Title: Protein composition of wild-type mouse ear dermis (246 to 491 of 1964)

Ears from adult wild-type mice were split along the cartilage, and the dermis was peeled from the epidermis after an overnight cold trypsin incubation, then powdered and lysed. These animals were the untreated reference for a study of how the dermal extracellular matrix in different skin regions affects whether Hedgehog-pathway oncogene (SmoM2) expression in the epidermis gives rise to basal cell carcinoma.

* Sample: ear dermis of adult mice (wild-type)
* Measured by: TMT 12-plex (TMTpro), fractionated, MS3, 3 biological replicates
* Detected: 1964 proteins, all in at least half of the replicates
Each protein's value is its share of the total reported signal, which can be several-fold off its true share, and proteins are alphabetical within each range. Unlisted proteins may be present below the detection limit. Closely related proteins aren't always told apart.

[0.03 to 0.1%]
gene_name	protein_name
A2m	Alpha-2-macroglobulin-P
Abi3bp	ABI family member 3 binding protein
Acad9	Complex I assembly factor ACAD9, mitochondrial
Acadm	Medium-chain specific acyl-CoA dehydrogenase, mitochondrial
Acadvl	Very long-chain specific acyl-CoA dehydrogenase, mitochondrial
Acat1	Acetyl-CoA acetyltransferase, mitochondrial
Acsl1	Long-chain-fatty-acid--CoA ligase 1
Acsl5	Long-chain-fatty-acid--CoA ligase 5
Actr2	Actin-related protein 2
Actr3	Actin-related protein 3
Adh1	Alcohol dehydrogenase 1
Adh5	Alcohol dehydrogenase class-3
Adh6a	Alcohol dehydrogenase 6A (class V)
Adh7	All-trans-retinol dehydrogenase [NAD(+)] ADH7
Akr1b1	Aldo-keto reductase family 1 member B1
Aldh3b2/Aldh3b3	Aldehyde dehydrogenase family 3 member B2
Aldh6a1	Methylmalonate-semialdehyde/malonate-semialdehyde dehydrogenase [acylating], mitochondrial
Anp32a	Acidic leucine-rich nuclear phosphoprotein 32 family member A
Anxa11	Annexin A11
Anxa4	Annexin A4
Ap2b1	AP-2 complex subunit beta
Ap2m1	AP-2 complex subunit mu
Apmap	Adipocyte plasma membrane-associated protein
Apoa1	Apolipoprotein A-I
Apoh	Beta-2-glycoprotein 1
Arhgdib	Rho GDP-dissociation inhibitor 2
Arpc2	Actin-related protein 2/3 complex subunit 2
Atp1b1	Sodium/potassium-transporting ATPase subunit beta-1
Atp1b3	Sodium/potassium-transporting ATPase subunit beta-3
Atp2a2	Sarcoplasmic/endoplasmic reticulum calcium ATPase 2
Atp5pd	ATP synthase peripheral stalk subunit d, mitochondrial
Atp5po	ATP synthase peripheral stalk subunit OSCP, mitochondrial
Atp6v1a	V-type proton ATPase catalytic subunit A
Blmh	Bleomycin hydrolase
Blvra	Biliverdin reductase A
Blvrb	Flavin reductase (NADPH)
C3	Complement C3
Cacna1h	Voltage-dependent T-type calcium channel subunit alpha-1H
Cand1	Cullin-associated NEDD8-dissociated protein 1
Canx	Calnexin
Cap1	Adenylyl cyclase-associated protein 1
Cat	Catalase
Cavin2	Caveolae-associated protein 2
Cct5	T-complex protein 1 subunit epsilon
Cct7	T-complex protein 1 subunit eta
Cd36	Platelet glycoprotein 4
Cd63	CD63 antigen
Ces1d	Carboxylesterase 1D
Chd2/Chd1	Chromodomain-helicase-DNA-binding protein 2
Cilp2	Cartilage intermediate layer protein 2
Cndp2	Cytosolic non-specific dipeptidase
Coch	Cochlin
Col7a1	Collagen alpha-1(VII) chain
Copa	Coatomer subunit alpha
Cox6b1	Cytochrome c oxidase subunit 6B1
Cpne3	Copine-3
Ctsh	Pro-cathepsin H
Ctsz	Cathepsin Z
Cyp2f2	Cytochrome P450 2F2
Ddah2	Putative hydrolase DDAH2
Dhx9	ATP-dependent RNA helicase A
Dlat	Dihydrolipoyllysine-residue acetyltransferase component of pyruvate dehydrogenase complex, mitochondrial
Dnm2	Dynamin-2
Dpysl3	Dihydropyrimidinase-related protein 3
Dsg1a/Dsg1b	Desmoglein-1-alpha
Dstn	Destrin
Echs1	Enoyl-CoA hydratase, mitochondrial
Eef1g	Elongation factor 1-gamma
Efemp2	EGF-containing fibulin-like extracellular matrix protein 2
Ehd4	EH domain-containing protein 4
Eif2s3x/Eif2s3y	Eukaryotic translation initiation factor 2 subunit 3, X-linked
Eif4a1/Eif4a2	Eukaryotic initiation factor 4A-I
Eif5a/Eif5a2	Eukaryotic translation initiation factor 5A-1
Eln	Elastin
Entpd2	Ectonucleoside triphosphate diphosphohydrolase 2
Ephx1	Epoxide hydrolase 1
Esyt1	Extended synaptotagmin-1
Etfa	Electron transfer flavoprotein subunit alpha, mitochondrial
Etfdh	Electron transfer flavoprotein-ubiquinone oxidoreductase, mitochondrial
Far2	Fatty acyl-CoA reductase 2
Fbln5	Fibulin-5
Fcgr2/Fcgr3	Low affinity immunoglobulin gamma Fc region receptor II
Flnc	Filamin-C
Fmod	Fibromodulin
Glo1	Lactoylglutathione lyase
Gnai2	Guanine nucleotide-binding protein G(i) subunit alpha-2
Gnas	Guanine nucleotide-binding protein G(s) subunit alpha isoforms XLas
Got1	Aspartate aminotransferase, cytoplasmic
Gpx1	Glutathione peroxidase 1
Gstm5	Glutathione S-transferase Mu 5
H2-L	H-2 class I histocompatibility antigen, L-D alpha chain
Hadh	Hydroxyacyl-coenzyme A dehydrogenase, mitochondrial
Hexb	Beta-hexosaminidase subunit beta
Hint1	Adenosine 5'-monophosphoramidase HINT1
Hmgb1	High mobility group protein B1
Hnrnpa0	Heterogeneous nuclear ribonucleoprotein A0
Hnrnpa2b1	Heterogeneous nuclear ribonucleoproteins A2/B1
Hnrnpc	Heterogeneous nuclear ribonucleoproteins C1/C2
Hnrnpd	Heterogeneous nuclear ribonucleoprotein D0
Hprt1	Hypoxanthine-guanine phosphoribosyltransferase
Hpx	Hemopexin
Hsd17b11	Estradiol 17-beta-dehydrogenase 11
Hsp90aa1	Heat shock protein HSP 90-alpha
Hspa1a/Hspa1b	Heat shock 70 kDa protein 1A
Hspa9	Stress-70 protein, mitochondrial
Idh1	Isocitrate dehydrogenase [NADP] cytoplasmic
Idh2	Isocitrate dehydrogenase [NADP], mitochondrial
Ilk	Scaffold protein ILK
Itgav	Integrin alpha-V
Itgb1	Integrin beta-1
Itgb4	Integrin beta-4
Ivd	Isovaleryl-CoA dehydrogenase, mitochondrial
Krt17	Keratin, type I cytoskeletal 17
Krt34	Keratin, type I cuticular Ha4
Krt79	Keratin, type II cytoskeletal 79
Lamb1	Laminin subunit beta-1
Lamb2	Laminin subunit beta-2
Lamp1	Lysosome-associated membrane glycoprotein 1
Ldhb	L-lactate dehydrogenase B chain
Lgals3	Galectin-3
Lims1	LIM and senescent cell antigen-like-containing domain protein 1
Loxl4	Lysyl oxidase homolog 4
Lta4h	Leukotriene A-4 hydrolase
Macroh2a1	Core histone macro-H2A.1
Macroh2a2	Core histone macro-H2A.2
Mbp	Myelin basic protein
Mfap2	Microfibrillar-associated protein 2
Mfap4	Microfibril-associated glycoprotein 4
Mfsd10	Major facilitator superfamily domain-containing protein 10
Mybpc1	Myosin-binding protein C, slow-type
Myh10	Myosin-10
Myh2	Myosin-2
Myh7	Myosin-7
Myl6	Myosin light polypeptide 6
Myo1c	Unconventional myosin-Ic
Myom1	Myomesin-1
Ndufa4	Cytochrome c oxidase subunit NDUFA4
Ndufa8	NADH dehydrogenase [ubiquinone] 1 alpha subcomplex subunit 8
Ndufa9	NADH dehydrogenase [ubiquinone] 1 alpha subcomplex subunit 9, mitochondrial
Ndufv1	NADH dehydrogenase [ubiquinone] flavoprotein 1, mitochondrial
Nefm	Neurofilament medium polypeptide
Nme2	Nucleoside diphosphate kinase B
Nnt	NAD(P) transhydrogenase, mitochondrial
Nono	Non-POU domain-containing octamer-binding protein
Npc2	NPC intracellular cholesterol transporter 2
Npl	N-acetylneuraminate lyase
Npm1	Nucleophosmin
Nt5e	5'-nucleotidase
Pabpc1	Polyadenylate-binding protein 1
Park7	Parkinson disease protein 7 homolog
Pcbp1	Poly(rC)-binding protein 1
Pdha1	Pyruvate dehydrogenase E1 component subunit alpha, somatic form, mitochondrial
Pdia4	Protein disulfide-isomerase A4
Pgam2	Phosphoglycerate mutase 2
Pgd	6-phosphogluconate dehydrogenase, decarboxylating
Pgm1	Phosphoglucomutase-1
Pkp1	Plakophilin-1
Plin4	Perilipin-4
Pls3	Plastin-3
Ppm1g	Protein phosphatase 1G
Prdx2	Peroxiredoxin-2
Prdx4	Peroxiredoxin-4
Prdx6	Peroxiredoxin-6
Prxl2a	Peroxiredoxin-like 2A
Psma1	Proteasome subunit alpha type-1
Psma3	Proteasome subunit alpha type-3
Psma6	Proteasome subunit alpha type-6
Psma7	Proteasome subunit alpha type-7
Psmb3	Proteasome subunit beta type-3
Psmb5	Proteasome subunit beta type-5
Ptgfrn	Prostaglandin F2 receptor negative regulator
Rab14	Ras-related protein Rab-14
Rack1	Small ribosomal subunit protein RACK1
Ran/Rasl2-9	GTP-binding nuclear protein Ran
Ranbp1	Ran-specific GTPase-activating protein
Rhoa	Transforming protein RhoA
Rnh1	Ribonuclease inhibitor
Rpl10/Rpl10l	Large ribosomal subunit protein uL16
Rpl10a	Large ribosomal subunit protein uL1
Rpl13a	Large ribosomal subunit protein uL13
Rpl15	Large ribosomal subunit protein eL15
Rpl18a	Large ribosomal subunit protein eL20
Rpl23	Large ribosomal subunit protein uL14
Rpl23a	Large ribosomal subunit protein uL23
Rpl27	Large ribosomal subunit protein eL27
Rpl3	Large ribosomal subunit protein uL3
Rpl34	Large ribosomal subunit protein eL34
Rpl4	Large ribosomal subunit protein uL4
Rpl5	Large ribosomal subunit protein uL18
Rpl7a	Large ribosomal subunit protein eL8
Rpl8	Large ribosomal subunit protein uL2
Rpn1	Dolichyl-diphosphooligosaccharide--protein glycosyltransferase subunit 1
Rpn2	Dolichyl-diphosphooligosaccharide--protein glycosyltransferase subunit 2
Rps10	Small ribosomal subunit protein eS10
Rps12	Small ribosomal subunit protein eS12
Rps13	Small ribosomal subunit protein uS15
Rps15a	Small ribosomal subunit protein uS8
Rps18	Small ribosomal subunit protein uS13
Rps2	Small ribosomal subunit protein uS5
Rps23	Small ribosomal subunit protein uS12
Rps6	Small ribosomal subunit protein eS6
Rps8	Small ribosomal subunit protein eS8
S100a6	Protein S100-A6
Scin	Scinderin
Sdhb	Succinate dehydrogenase [ubiquinone] iron-sulfur subunit, mitochondrial
Sec11a	Signal peptidase complex catalytic subunit SEC11A
Sec61a1/Sec61a2	Protein transport protein Sec61 subunit alpha isoform 1
Septin7	Septin-7
Serpina1c/Serpina1a	Alpha-1-antitrypsin 1-3
Serpinb2	Plasminogen activator inhibitor 2, macrophage
Serpinb6d	OTTMUSG00000000712 protein
Sf3b3	Splicing factor 3B subunit 3
Sfxn3	Sideroflexin-3
Slc25a12	Electrogenic aspartate/glutamate antiporter SLC25A12, mitochondrial
Slc25a24	Mitochondrial adenyl nucleotide antiporter SLC25A24
Slc3a2	Amino acid transporter heavy chain SLC3A2
Smc3	Structural maintenance of chromosomes protein 3
Sncg	Gamma-synuclein
Srpx	Sushi-repeat-containing protein SRPX
Syncrip	Heterogeneous nuclear ribonucleoprotein Q
Tagln	Transgelin
Tardbp	TAR DNA-binding protein 43
Tars1	Threonine--tRNA ligase 1, cytoplasmic
Tgm2	Protein-glutamine gamma-glutamyltransferase 2
Thy1	Thy-1 membrane glycoprotein
Tmed10	Transmembrane emp24 domain-containing protein 10
Tmed7	Transmembrane emp24 domain-containing protein 7
Tmed9	Transmembrane emp24 domain-containing protein 9
Tmt1a	Methyltransferase like 7A1
Tnxb	Tenascin XB
Tppp3	Tubulin polymerization-promoting protein family member 3
Trim29	Tripartite motif-containing protein 29
Ttr	Transthyretin
Tubb5	Tubulin beta-5 chain
Ugp2	UTP--glucose-1-phosphate uridylyltransferase
Uqcrc1	Cytochrome b-c1 complex subunit 1, mitochondrial
Vat1	Synaptic vesicle membrane protein VAT-1 homolog
Vcp	Transitional endoplasmic reticulum ATPase
Vdac1	Non-selective voltage-gated ion channel VDAC1
Vdac3	Non-selective voltage-gated ion channel VDAC3
Vps29	Vacuolar protein sorting-associated protein 29
Vps35	Vacuolar protein sorting-associated protein 35
Vwa5a	von Willebrand factor A domain-containing protein 5A
Ywhab	14-3-3 protein beta/alpha
Ywhag	14-3-3 protein gamma
Ywhah	14-3-3 protein eta